## Pseudomonas aeruginosa yjbN (tRNA-dihydrouridine(20/20a) synthase)

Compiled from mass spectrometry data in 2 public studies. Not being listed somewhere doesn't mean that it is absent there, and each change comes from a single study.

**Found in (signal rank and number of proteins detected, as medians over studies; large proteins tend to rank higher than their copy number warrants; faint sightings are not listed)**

- pellicle biofilm — #1200 of 1800 (1 study)
- cultured cells — #2600 of 4400 (1 study)

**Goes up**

- nutrient-replete growth vs 48 h nitrogen starvation [Pseudomonas aeruginosa UCBPP-PA14 cells in MOPS minimal medium]: 3.4-fold (n=4)